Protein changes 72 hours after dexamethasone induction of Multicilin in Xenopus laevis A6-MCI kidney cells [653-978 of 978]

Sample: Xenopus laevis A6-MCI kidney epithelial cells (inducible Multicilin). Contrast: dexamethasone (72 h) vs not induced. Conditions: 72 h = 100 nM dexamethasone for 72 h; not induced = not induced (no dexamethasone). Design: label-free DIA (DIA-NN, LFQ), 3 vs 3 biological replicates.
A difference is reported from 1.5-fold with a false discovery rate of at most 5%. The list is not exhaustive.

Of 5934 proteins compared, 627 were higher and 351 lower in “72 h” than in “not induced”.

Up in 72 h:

| gene name | protein | fold | consistent replicates |
| --- | --- | --- | --- |
| hkdc1.S | hexokinase | 1.9-fold | 3/3 |
| cast.L | Calpastatin | 1.9-fold | 3/3 |
| c18orf32.L | UPF0729 protein C18orf32 homolog | 1.8-fold | 3/3 |
| c4bpa.L | Zona pellucida sperm-binding protein 3 receptor isoform X1 | 1.8-fold | 3/3 |
| rhot2.L | Mitochondrial Rho GTPase | 1.8-fold | 3/3 |
| syne1.L | Nesprin-1 isoform X1 | 1.8-fold | 3/3 |
| etnk1.L | Ethanolamine kinase 1 isoform X1 | 1.8-fold | 3/3 |
| arhgef10l.L | Rho guanine nucleotide exchange factor 10-like protein isoform X1 | 1.8-fold | 3/3 |
| pdlim4.L | PDZ and LIM domain 4 L homeolog | 1.8-fold | 3/3 |
| ubap2.L | MGC132149 protein | 1.8-fold | 3/3 |
| muc1.S | Mucin-1 | 1.8-fold | 3/3 |
| tgm1.L | Protein-glutamine gamma-glutamyltransferase K | 1.8-fold | 3/3 |
| eps8l2.S | Epidermal growth factor receptor kinase substrate 8-like protein 2 | 1.8-fold | 3/3 |
| cyb5b.L | Cytochrome b5 type B (Outer mitochondrial membrane) L homeolog | 1.8-fold | 3/3 |
| upp1.L | Uridine phosphorylase | 1.8-fold | 3/3 |
| znf268.L | Zinc finger protein 268 L homeolog isoform X1 | 1.8-fold | 3/3 |
| ttc5.L | LOC431931 protein | 1.8-fold | 3/3 |
| cenpv.L | Centromere protein V L homeolog isoform X1 | 1.8-fold | 3/3 |
| slc4a11.L | Sodium bicarbonate transporter-like protein 11 isoform X1 | 1.8-fold | 3/3 |
| abhd4.L | (Lyso)-N-acylphosphatidylethanolamine lipase isoform X1 | 1.8-fold | 3/3 |
| saraf | Store-operated calcium entry-associated regulatory factor | 1.8-fold | 3/3 |
| armc10.L | Armadillo repeat-containing protein 10 isoform X1 | 1.8-fold | 3/3 |
| impa2.L | Inositol-1-monophosphatase | 1.8-fold | 3/3 |
| etfb.S | Electron transfer flavoprotein subunit beta | 1.8-fold | 3/3 |
| ahsa1.S | AHA1, activator of heat shock 90kDa protein ATPase homolog 1 S homeolog | 1.8-fold | 3/3 |
| tcp11l2.L | T-complex protein 11-like protein 2 isoform X1 | 1.8-fold | 3/3 |
| mcur1.L | LOC100158282 protein | 1.8-fold | 3/3 |
| hmgcs1.S | Hydroxymethylglutaryl-CoA synthase | 1.8-fold | 3/3 |
| oat.S | Ornithine aminotransferase | 1.8-fold | 3/3 |
| slc5a6.L | Sodium-dependent multivitamin transporter isoform X1 | 1.8-fold | 3/3 |
| clpx.S | ATP-dependent Clp protease ATP-binding subunit clpX-like, mitochondrial isoform X1 | 1.8-fold | 3/3 |
| LOC108702973 | Cordon-bleu protein-like 1 isoform X1 | 1.8-fold | 3/3 |
| parp3.L | Poly [ADP-ribose] polymerase | 1.8-fold | 3/3 |
| tbccd1 | TBCC domain-containing protein 1 | 1.8-fold | 3/3 |
| LOC108696757 | Circularly permutated Ras protein 1 isoform X1 | 1.8-fold | 3/3 |
| ppp2r5a.S | Serine/threonine protein phosphatase 2A regulatory subunit | 1.8-fold | 3/3 |
| tm9sf1.S | Transmembrane 9 superfamily member | 1.7-fold | 3/3 |
| baiap2l1.S | MGC68822 protein | 1.7-fold | 3/3 |
| casp6.L | Caspase-6 | 1.7-fold | 3/3 |
| zcchc4 | rRNA N(6)-adenosine-methyltransferase ZCCHC4 | 1.7-fold | 3/3 |
| tspan8.L | Tetraspanin | 1.7-fold | 3/3 |
| rufy2.S | RUN and FYVE domain-containing protein 2 | 1.7-fold | 3/3 |
| anxa4.S | Annexin | 1.7-fold | 3/3 |
| glul | Glutamine synthetase | 1.7-fold | 3/3 |
| egfr.L | Receptor protein-tyrosine kinase | 1.7-fold | 3/3 |
| idua.L | Alpha-L-iduronidase L homeolog | 1.7-fold | 3/3 |
| pdk1.L | Protein-serine/threonine kinase | 1.7-fold | 3/3 |
| echdc1 | Ethylmalonyl-CoA decarboxylase | 1.7-fold | 3/3 |
| serpine2.L | Protease nexin-1 | 1.7-fold | 3/3 |
| riok3.L | Serine/threonine-protein kinase RIO3 | 1.7-fold | 3/3 |
| sfxn3.L | Sidoreflexin | 1.7-fold | 3/3 |
| irf2bp2.S | Interferon regulatory factor 2-binding protein 2 | 1.7-fold | 3/3 |
| nucb1.L | Nucleobindin 1 L homeolog isoform X1 | 1.7-fold | 3/3 |
| hpgds.S | Prostaglandin D2 synthase, hematopoietic b | 1.7-fold | 3/3 |
| armc6.L | Armadillo repeat-containing protein 6 isoform X1 | 1.7-fold | 3/3 |
| tmem11-a | Transmembrane protein 11-A, mitochondrial | 1.7-fold | 3/3 |
| fuca1.L | Alpha-L-fucosidase | 1.7-fold | 3/3 |
| fam98a.L | Family with sequence similarity 98 member A L homeolog | 1.7-fold | 3/3 |
| bcat2.L | Branched-chain-amino-acid aminotransferase | 1.7-fold | 3/3 |
| h1-0-a | Histone H1.0-A | 1.7-fold | 3/3 |
| LOC100127323 | LOC100127323 protein | 1.7-fold | 3/3 |
| etfa.L | Electron transfer flavoprotein subunit alpha | 1.7-fold | 3/3 |
| ndufb6.S | NADH dehydrogenase [ubiquinone] 1 beta subcomplex subunit 6 | 1.7-fold | 3/3 |
| XB5815362.S | Provisional ortholog of cytochrome P450, family 2, subfamily j, polypeptide 6 S homeolog isoform X1 | 1.7-fold | 3/3 |
| pycr1.L | Pyrroline-5-carboxylate reductase | 1.7-fold | 3/3 |
| ubr3.L | E3 ubiquitin-protein ligase | 1.7-fold | 3/3 |
| pls3.S | Plastin-3 isoform X1 | 1.7-fold | 3/3 |
| s100a11.S | Uncharacterized protein s100a11.S | 1.7-fold | 3/3 |
| LOC108707164 | Protein phosphatase | 1.7-fold | 3/3 |
| sqle.L | Squalene monooxygenase | 1.7-fold | 3/3 |
| banf1-a | Barrier-to-autointegration factor A | 1.7-fold | 3/3 |
| slc25a22.L | Mitochondrial glutamate carrier 1 | 1.7-fold | 3/3 |
| micu2.L | Calcium uptake protein 2, mitochondrial | 1.6-fold | 3/3 |
| prkar2a.L | cAMP-dependent protein kinase type II-alpha regulatory subunit | 1.6-fold | 3/3 |
| LOC108707815 | Cystatin-A isoform X1 | 1.6-fold | 3/3 |
| adck5.L | Uncharacterized aarF domain-containing protein kinase 5 isoform X1 | 1.6-fold | 3/3 |
| LOC108700899 | Phospholipid-transporting ATPase | 1.6-fold | 3/3 |
| casp3.2.L | Caspase-3 | 1.6-fold | 3/3 |
| tbcb.L | MGC81145 protein | 1.6-fold | 3/3 |
| hmox2.S | Heme oxygenase | 1.6-fold | 3/3 |
| slc4a7.L | Anion exchange protein | 1.6-fold | 3/3 |
| cdk7 | Cyclin-dependent kinase 7 | 1.6-fold | 3/3 |
| MGC146850.L | very-long-chain enoyl-CoA reductase | 1.6-fold | 3/3 |
| gnpnat1.L | Glucosamine 6-phosphate N-acetyltransferase | 1.6-fold | 3/3 |
| LOC108699742 | EH domain-containing protein 4 | 1.6-fold | 3/3 |
| ifi30.L | IFN-gamma-inducible-lysosomal thiol reductase | 1.6-fold | 3/3 |
| csrnp2.L | Cysteine/serine-rich nuclear protein 2 | 1.6-fold | 3/3 |
| rin2.S | Ras and Rab interactor 2 isoform X1 | 1.6-fold | 3/3 |
| eci3.L | Enoyl-CoA delta isomerase 2 isoform X1 | 1.6-fold | 3/3 |
| ephx1.L | Epoxide hydrolase | 1.6-fold | 3/3 |
| aprt.L | Adenine phosphoribosyltransferase | 1.6-fold | 3/3 |
| paox.L | LOC495472 protein | 1.6-fold | 3/3 |
| noxa1.L | NADPH oxidase activator 1 | 1.6-fold | 3/3 |
| rhpn2-b | Rhophilin-2-B | 1.6-fold | 3/3 |
| rarres1.L | Retinoic acid receptor responder (Tazarotene induced) 1 L homeolog isoform X1 | 1.6-fold | 3/3 |
| dnajb1.L | DnaJ homolog subfamily B member 1 | 1.6-fold | 3/3 |
| diablo | Diablo homolog, mitochondrial | 1.6-fold | 3/3 |
| atp6ap2.L | Renin receptor | 1.6-fold | 3/3 |
| stim1.L | Stromal interaction molecule 1 L homeolog isoform X1 | 1.6-fold | 3/3 |
| myo5a.S | Unconventional myosin-Va isoform X1 | 1.6-fold | 3/3 |
| psip1.L | PC4 and SFRS1 interacting protein 1 L homeolog isoform X1 | 1.6-fold | 3/3 |
| sdr42e1 | Short-chain dehydrogenase/reductase family 42E member 1 | 1.6-fold | 3/3 |
| slc25a19.L | Mitochondrial thiamine pyrophosphate carrier isoform X1 | 1.6-fold | 3/3 |
| LOC108696140 | Glutathione S-transferase omega | 1.6-fold | 3/3 |
| letm2.L | LETM1 domain-containing protein LETM2, mitochondrial isoform X1 | 1.6-fold | 3/3 |
| pptc7 | Protein phosphatase PTC7 homolog | 1.6-fold | 3/3 |
| prps2 | Ribose-phosphate pyrophosphokinase 2 | 1.6-fold | 3/3 |
| nudt18.S | 8-oxo-dGDP phosphatase NUDT18 | 1.6-fold | 3/3 |
| slc25a16.S | Graves disease carrier protein homolog | 1.6-fold | 3/3 |
| pof1b.L | Protein POF1B isoform X1 | 1.6-fold | 3/3 |
| crybg1.S | Beta/gamma crystallin domain-containing protein 1 isoform X1 | 1.6-fold | 3/3 |
| znf185.L | Zinc finger protein 185 isoform X1 | 1.6-fold | 3/3 |
| kctd14.S | Potassium channel tetramerization domain containing 14 S homeolog isoform X1 | 1.6-fold | 3/3 |
| LOC108715250 | Cytoskeleton-associated protein 5-A-like isoform X1 | 1.6-fold | 3/3 |
| gtpbp1 | GTP-binding protein 1 | 1.6-fold | 3/3 |
| LOC108717794 | Myelin and lymphocyte protein | 1.6-fold | 3/3 |
| atp6v1d.S | V-type proton ATPase subunit D | 1.6-fold | 3/3 |
| tubgcp2.L | Gamma-tubulin complex component | 1.6-fold | 3/3 |
| mpc2.S | Mitochondrial pyruvate carrier | 1.6-fold | 3/3 |
| cdk5rap1.L | CDK5 regulatory subunit associated protein 1 L homeolog isoform X1 | 1.6-fold | 3/3 |
| poll.L | DNA polymerase lambda | 1.6-fold | 3/3 |
| tuba5.S | Tubulin alpha chain | 1.6-fold | 3/3 |
| cnnm4.L | Metal transporter | 1.6-fold | 3/3 |
| fam162a.L | LOC100158316 protein | 1.6-fold | 3/3 |
| LOC108714124 | Probable C-mannosyltransferase DPY19L3 isoform X1 | 1.6-fold | 3/3 |
| pkp4.L | Plakophilin-4 isoform X1 | 1.6-fold | 3/3 |
| exd2.S | exonuclease 3'-5' domain containing 2 isoform X1 | 1.6-fold | 3/3 |
| man2a1.L | Alpha-mannosidase | 1.6-fold | 3/3 |
| ppox.L | Protoporphyrinogen oxidase | 1.6-fold | 3/3 |
| cmas.L | N-acylneuraminate cytidylyltransferase | 1.6-fold | 3/3 |
| acsbg2 | Long-chain-fatty-acid--CoA ligase ACSBG2 | 1.6-fold | 3/3 |
| fam210a | Protein FAM210A | 1.5-fold | 3/3 |
| pcbd2.L | 4a-hydroxytetrahydrobiopterin dehydratase | 1.5-fold | 3/3 |
| anp32a.S | Acidic leucine-rich nuclear phosphoprotein 32 family member | 1.5-fold | 3/3 |
| ndufb4.S | NADH dehydrogenase [ubiquinone] 1 beta subcomplex subunit 4 | 1.5-fold | 3/3 |
| tbcel.L | Leucine-rich repeat-containing protein 51 | 1.5-fold | 3/3 |
| pex11b.S | MGC69071 protein | 1.5-fold | 3/3 |
| lypla1.L | palmitoyl-protein hydrolase | 1.5-fold | 3/3 |
| mcu.S | Calcium uniporter protein | 1.5-fold | 3/3 |
| uap1l1.L | UDP-N-acetylhexosamine pyrophosphorylase-like protein 1 | 1.5-fold | 3/3 |
| trit1.L | tRNA dimethylallyltransferase | 1.5-fold | 3/3 |
| cnp.S | 2',3'-cyclic-nucleotide 3'-phosphodiesterase | 1.5-fold | 3/3 |
| pfdn1.L | Prefoldin subunit 1 | 1.5-fold | 3/3 |
| smpdl3a.L | Acid sphingomyelinase-like phosphodiesterase | 1.5-fold | 3/3 |
| fmr1-b | Fragile X messenger ribonucleoprotein 1 homolog B | 1.5-fold | 3/3 |
| LOC108716563 | Epoxide hydrolase | 1.5-fold | 3/3 |
| gopc.S | Golgi-associated PDZ and coiled-coil motif-containing protein isoform X1 | 1.5-fold | 3/3 |
| nudc.L | Nuclear migration protein nudC | 1.5-fold | 3/3 |
| osbpl3.S | Oxysterol-binding protein | 1.5-fold | 3/3 |
| serpinb4.L | Serpin peptidase inhibitor, clade B (Ovalbumin), member 4 L homeolog isoform X1 | 1.5-fold | 3/3 |
| mmab.L | MGC131263 protein | 1.5-fold | 3/3 |
| LOC108718721 | Golgi reassembly-stacking protein 1 | 1.5-fold | 3/3 |
| c19orf12.S | Protein C19orf12 homolog isoform X1 | 1.5-fold | 3/3 |
| epha2.L | receptor protein-tyrosine kinase | 1.5-fold | 3/3 |
| ahsa1.L | AHA1, activator of heat shock 90kDa protein ATPase homolog 1 L homeolog | 1.5-fold | 3/3 |
| CYP4V4 | Cytochrome P450 | 1.5-fold | 3/3 |
| LOC121393065 | ATP-binding cassette sub-family B member 10, mitochondrial-like isoform X1 | 1.5-fold | 3/3 |
| arrdc1.S | Arrestin domain containing 1 S homeolog | 1.5-fold | 3/3 |
| dhdh | Trans-1,2-dihydrobenzene-1,2-diol dehydrogenase | 1.5-fold | 3/3 |
| LOC108700662 | Protein FAM162A | 1.5-fold | 3/3 |
| rbm47.S | RNA-binding protein 47 | 1.5-fold | 3/3 |
| mcu.L | Calcium uniporter protein | 1.5-fold | 3/3 |
| ogfod3.L | Uncharacterized protein LOC100158404 isoform X1 | 1.5-fold | 3/3 |
| thap4.S | Peroxynitrite isomerase THAP4 isoform X1 | 1.5-fold | 3/3 |
| misp3.S | Uncharacterized protein misp3.S | 1.5-fold | 3/3 |
| cox6a1.L | Cytochrome c oxidase subunit | 1.5-fold | 3/3 |
| LOC108697599 | ATP synthase subunit | 1.5-fold | 3/3 |
| dhrs11.L | Dehydrogenase/reductase SDR family member 11 | 1.5-fold | 3/3 |
| trank1.L | TPR and ankyrin repeat-containing protein 1 isoform X1 | 1.5-fold | 3/3 |
| aga.L | Aspartylglucosaminidase L homeolog precursor | 1.5-fold | 3/3 |
| dis3l2.S | DIS3-like exonuclease 2 | 1.5-fold | 3/3 |

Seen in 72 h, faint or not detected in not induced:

| gene name | protein | replicates detected |
| --- | --- | --- |
| xrra1.L | X-ray radiation resistance-associated protein 1 isoform X1 | 3/3 |
| traf3ip1.S | TRAF3-interacting protein 1 isoform X1 | 3/3 |
| LOC108701257 | Coiled-coil domain-containing protein 14 isoform X1 | 3/3 |
| fbf1.L | Fas-binding factor 1 homolog isoform X1 | 3/3 |
| cep89.L | Centrosomal protein of 89 kDa | 3/3 |
| znf474.S | Zinc finger protein 474 isoform X1 | 3/3 |
| LOC108714138 | Leucine-rich repeat-containing protein 36 isoform X1 | 3/3 |
| LOC108700968 | Probable tubulin polyglutamylase TTLL9 | 3/3 |
| tekt1.S | Tektin | 3/3 |
| LOC108707353 | Protein hinderin | 3/3 |
| LOC108697749 | Cilia- and flagella-associated protein 99 | 3/3 |
| pof1b.S | POF1B, actin binding protein S homeolog | 3/3 |
| wrap73.L | MGC85022 protein | 3/3 |
| tubb2b.L | Tubulin beta chain | 3/3 |
| LOC108698255 | Serine/threonine-protein kinase Nek6 | 3/3 |
| LOC108717360 | Uncharacterized protein LOC108717360 | 3/3 |
| tcte1.L | Dynein regulatory complex subunit 5 | 3/3 |
| cchcr1.L | Coiled-coil alpha-helical rod protein 1 | 3/3 |
| LOC108716237 | Kyphoscoliosis peptidase | 3/3 |
| cep350.L | Centrosome-associated protein 350 isoform X1 | 3/3 |
| rabl2b.L | MGC83481 protein | 3/3 |
| alms1.L | Alstrom syndrome protein 1 isoform X1 | 3/3 |
| ankmy1.L | Ankyrin repeat and MYND domain-containing protein 1 | 3/3 |
| ptgs2.S | Prostaglandin G/H synthase 2 precursor | 3/3 |
| LOC108698182 | Centrosome-associated protein 350 isoform X1 | 3/3 |
| cfap157.L | Cilia- and flagella-associated protein 157 | 3/3 |
| LOC108716562 | Uncharacterized protein LOC108716562 isoform X1 | 3/3 |
| LOC108717901 | Centromere protein J isoform X1 | 3/3 |
| cdkn1a.L | Cyclin-dependent kinase inhibitor 1 isoform X1 | 3/3 |
| rabl2b.S | MGC84778 protein | 3/3 |
| LOC108706532 | Coiled-coil domain-containing protein 96 | 3/3 |
| LOC108710713 | Uncharacterized protein LOC108710713 | 3/3 |
| tcp11l2.S | T-complex protein 11-like protein 2 isoform X1 | 3/3 |
| LOC108717059 | Ubiquitin carboxyl-terminal hydrolase MINDY | 3/3 |
| iqcb1.L | IQ motif containing B1 L homeolog | 3/3 |
| LOC108716877 | Centrosomal protein of 162 kDa | 3/3 |
| ccdc162p.L | Uncharacterized protein ccdc162p.L | 3/3 |
| tex9.L | Testis-expressed protein 9 isoform X1 | 3/3 |
| wdr47.L | WD repeat-containing protein 47 isoform X1 | 3/3 |
| LOC398339 | Oocyte Zinc finger protein XlCOF29 isoform X1 | 3/3 |

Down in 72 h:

| gene | description | fold | consistent replicates |
| --- | --- | --- | --- |
| rheb.L | Ras homolog, mTORC1 binding L homeolog | 1.6-fold | 3/3 |
| tubb | Tubulin beta chain | 1.6-fold | 3/3 |
| LOC108711267 | TRPM8 channel-associated factor homolog | 1.6-fold | 3/3 |
| plin2.L | Perilipin | 1.6-fold | 3/3 |
| LOC108701742 | Uncharacterized protein LOC108701742 isoform X1 | 1.6-fold | 3/3 |
| LOC108708048 | Uncharacterized protein C6orf132 isoform X1 | 1.6-fold | 3/3 |
| dhcr7 | 7-dehydrocholesterol reductase | 1.6-fold | 3/3 |
| stat3.2.L | Signal transducer and activator of transcription | 1.6-fold | 3/3 |
| tubb6.S | Tubulin beta chain | 1.6-fold | 3/3 |
| wwp2.L | E3 ubiquitin-protein ligase | 1.6-fold | 3/3 |
| brap.L | BRCA1-associated protein | 1.6-fold | 3/3 |
| sh3bp4-b | SH3 domain-binding protein 4-B | 1.6-fold | 3/3 |
| spg21.L | Maspardin | 1.6-fold | 3/3 |
| stat1.L | Signal transducer and activator of transcription | 1.6-fold | 3/3 |
| arrb2.S | Arrb1-prov protein | 1.6-fold | 3/3 |
| XB5740125.L | LOC496019 protein | 1.6-fold | 3/3 |
| cbfb.L | Core-binding factor subunit beta isoform X1 | 1.6-fold | 3/3 |
| rfc3.L | MGC115007 protein | 1.6-fold | 3/3 |
| riok2.L | non-specific serine/threonine protein kinase | 1.6-fold | 2/2 |
| plxna1.L | Plexin | 1.6-fold | 3/3 |
| LOC108718970 | Phospholipid-transporting ATPase | 1.6-fold | 3/3 |
| rbpms.S | RNA-binding protein with multiple splicing isoform X1 | 1.6-fold | 3/3 |
| tex2.2.L | Testis-expressed protein 2 isoform X1 | 1.6-fold | 3/3 |
| abca3.L | Phospholipid-transporting ATPase ABCA3 isoform X1 | 1.6-fold | 3/3 |
| stat2.L | Signal transducer and activator of transcription | 1.6-fold | 3/3 |
| rfc2.L | MGC81391 protein | 1.6-fold | 3/3 |
| fhl1.L | Four and a half LIM domains protein 1 isoform X1 | 1.6-fold | 3/3 |
| irf7.L | Interferon regulatory factor 3 | 1.6-fold | 3/3 |
| tnfaip8.L | Tumor necrosis factor alpha-induced protein 8 isoform X1 | 1.6-fold | 3/3 |
| LOC108717391 | Cotranscriptional regulator FAM172A homolog isoform X1 | 1.6-fold | 3/3 |
| ndor1.L | NADPH-dependent diflavin oxidoreductase 1 | 1.6-fold | 3/3 |
| tmem106b.L | MGC80476 protein | 1.6-fold | 3/3 |
| LOC108715648 | Torsin-1A-interacting protein 2 isoform X1 | 1.6-fold | 3/3 |
| qser1.L | Glutamine and serine-rich protein 1-like isoform X1 | 1.6-fold | 3/3 |
| tgfbi.L | LOC495971 protein | 1.6-fold | 3/3 |
| LOC108696783 | Uncharacterized protein LOC108696783 isoform X1 | 1.6-fold | 3/3 |
| LOC108706216 | exodeoxyribonuclease III | 1.6-fold | 3/3 |
| tcirg1.L | V-type proton ATPase subunit a | 1.6-fold | 3/3 |
| snx3.L | Sorting nexin-3 | 1.6-fold | 3/3 |
| abca3.S | Phospholipid-transporting ATPase ABCA3 | 1.6-fold | 3/3 |
| mfge8.S | Milk Fat globule-EGF factor 8 protein S homeolog isoform X1 | 1.6-fold | 3/3 |
| LOC108714516 | Cytochrome P450 2D15-like | 1.6-fold | 3/3 |
| nipa1.L | MGC84919 protein | 1.6-fold | 3/3 |
| capn5.S | Uncharacterized protein LOC414629 isoform X1 | 1.6-fold | 3/3 |
| vps9d1.L | VPS9 domain-containing protein 1 | 1.6-fold | 3/3 |
| LOC108695484 | Plectin-like isoform X1 | 1.6-fold | 3/3 |
| ahr.S | Aryl hydrocarbon receptor | 1.6-fold | 3/3 |
| bcar1.L | BCAR1, Cas family scaffold protein L homeolog isoform X1 | 1.6-fold | 3/3 |
| hps4.L | HPS4, biogenesis of lysosomal organelles complex 3 subunit 2 L homeolog isoform X1 | 1.6-fold | 3/3 |
| septin10.L | Septin | 1.6-fold | 3/3 |
| wdr91.L | WD repeat-containing protein 91 | 1.6-fold | 3/3 |
| stat6.L | Signal transducer and activator of transcription | 1.6-fold | 3/3 |
| ptgfrn.S | Prostaglandin F2 receptor negative regulator | 1.6-fold | 3/3 |
| epcam.L | Epithelial cell adhesion molecule L homeolog precursor | 1.6-fold | 3/3 |
| gosr2.L | Golgi SNAP receptor complex member 2 L homeolog isoform X1 | 1.6-fold | 3/3 |
| tnik.S | TRAF2 and NCK-interacting protein kinase isoform X1 | 1.6-fold | 3/3 |
| LOC108696012 | Actin-binding LIM protein 1-like isoform X1 | 1.6-fold | 3/3 |
| nbn.L | Nibrin | 1.6-fold | 3/3 |
| f11r.L | Junctional adhesion molecule A | 1.6-fold | 3/3 |
| tfrc.S | Transferrin receptor protein 1 | 1.6-fold | 3/3 |
| bccip.S | Protein BCCIP homolog | 1.6-fold | 3/3 |
| arhgef7.S | Rho guanine nucleotide exchange factor 7 S homeolog isoform X1 | 1.6-fold | 3/3 |
| prkar1a.L | Prkar1a protein | 1.6-fold | 3/3 |
| LOC108713890 | non-specific serine/threonine protein kinase | 1.6-fold | 3/3 |
| LOC108700953 | Helicase with zinc finger domain 2-like isoform X2 | 1.6-fold | 3/3 |
| stat1.S | Signal transducer and activator of transcription | 1.6-fold | 3/3 |
| ctsz.S | cathepsin X | 1.6-fold | 3/3 |
| LOC108707914 | Filamin A-interacting protein 1-like isoform X3 | 1.6-fold | 3/3 |
| abat.S | 4-aminobutyrate aminotransferase, mitochondrial | 1.6-fold | 3/3 |
| sh3glb1.L | Endophilin-B1 | 1.5-fold | 3/3 |
| septin11.S | Septin 11 S homeolog isoform X1 | 1.5-fold | 3/3 |
| c9orf72.L | LOC496290 protein | 1.5-fold | 3/3 |
| msn.S | Moesin isoform X1 | 1.5-fold | 3/3 |
| LOC108704853 | Uncharacterized protein LOC108704853 | 1.5-fold | 3/3 |
| lpcat2.S | Lysophosphatidylcholine acyltransferase 2 isoform X1 | 1.5-fold | 3/3 |
| sh2d4a.S | SH2 domain-containing protein 4A | 1.5-fold | 3/3 |
| acsbg2.S | Long-chain-fatty-acid--CoA ligase ACSBG2-like isoform X1 | 1.5-fold | 3/3 |
| ddx21-a | Nucleolar RNA helicase 2-A | 1.5-fold | 3/3 |
| irf2bpl-b | Interferon regulatory factor 2-binding protein-like B | 1.5-fold | 3/3 |
| dock11.L | Dedicator of cytokinesis protein 11 isoform X1 | 1.5-fold | 3/3 |
| psmd10.S | 26S proteasome non-ATPase regulatory subunit 10 | 1.5-fold | 3/3 |
| stambp.S | STAM binding protein S homeolog isoform X1 | 1.5-fold | 3/3 |
| cbl.L | E3 ubiquitin-protein ligase CBL | 1.5-fold | 3/3 |
| rras2.S | RAS related 2 S homeolog isoform X1 | 1.5-fold | 3/3 |
| lamp2.S | Lysosome-associated membrane glycoprotein 2 isoform X1 | 1.5-fold | 3/3 |
| LOC495407 | L-gulonolactone oxidase | 1.5-fold | 3/3 |
| LOC108703029 | Leucine-rich repeat flightless-interacting protein 2 isoform X1 | 1.5-fold | 3/3 |
| nfkbie.S | NF-kappa-B inhibitor epsilon | 1.5-fold | 2/2 |
| sec14l3.L | LOC100036896 protein | 1.5-fold | 3/3 |
| mgc145260.L | Uncharacterized protein MGC145260.L | 1.5-fold | 3/3 |
| tmem214-a | Transmembrane protein 214-A | 1.5-fold | 3/3 |
| lgmn.L | Legumain | 1.5-fold | 3/3 |
| fkbp9.L | peptidylprolyl isomerase | 1.5-fold | 3/3 |
| cyp51a1.S | Cytochrome P450 family 51 subfamily A member 1 S homeolog | 1.5-fold | 3/3 |
| tbc1d4.L | TBC1 domain family member 4 L homeolog isoform X1 | 1.5-fold | 3/3 |
| c-answer.L | Uncharacterized protein c-answer.L | 1.5-fold | 3/3 |
| atf7ip.S | Activating transcription factor 7-interacting protein 1 isoform X1 | 1.5-fold | 3/3 |
| h6pd.S | GDH/6PGL endoplasmic bifunctional protein isoform X1 | 1.5-fold | 3/3 |
| lsp1.S | LOC100158340 protein | 1.5-fold | 3/3 |
| adipor1.S | Adiponectin receptor 1 S homeolog | 1.5-fold | 3/3 |
| dop1b.L | Protein dopey-2-like isoform X1 | 1.5-fold | 3/3 |
| fads1.S | Acyl-CoA (8-3)-desaturase | 1.5-fold | 3/3 |
| cul4b.L | Cullin-4B isoform X1 | 1.5-fold | 3/3 |
| LOC108718493 | Cytochrome P450 3A21-like | 1.5-fold | 3/3 |
| ckap4.L | Cytoskeleton-associated protein 4 L homeolog | 1.5-fold | 3/3 |
| scel.L | MGC80840 protein | 1.5-fold | 3/3 |
| tfe3.S | LOC495043 protein | 1.5-fold | 3/3 |
| m6pr.S | Mannose-6-phosphate receptor (Cation dependent) S homeolog isoform X1 | 1.5-fold | 3/3 |
| pdcl.S | Phosducin-like protein | 1.5-fold | 3/3 |
| dnajc3.L | Cg8286-prov protein | 1.5-fold | 3/3 |
| LOC108701130 | (E3-independent) E2 ubiquitin-conjugating enzyme UBE2O isoform X1 | 1.5-fold | 3/3 |
| trim39l.2.S | E3 ubiquitin-protein ligase TRIM39 | 1.5-fold | 3/3 |
| sptlc3.L | Serine palmitoyltransferase 3 | 1.5-fold | 3/3 |
| XB5863530.S | 20beta-hydroxysteroid dehydrogenase type 2 | 1.5-fold | 3/3 |
| mki67.L | Proliferation marker protein Ki-67 isoform X1 | 1.5-fold | 3/3 |